## APZ42_032060 (Developmentally-regulated GTP-binding protein 1), Daphnia magna [A0A164MAE0]

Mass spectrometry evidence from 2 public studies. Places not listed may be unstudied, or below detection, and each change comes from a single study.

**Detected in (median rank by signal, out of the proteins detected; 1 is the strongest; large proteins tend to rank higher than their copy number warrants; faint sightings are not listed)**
* gut	#1200 of 5000 (1 study)
* whole body	#1200 of 4400 (1 study)
* whole organism	#1000 of 2300 (1 study)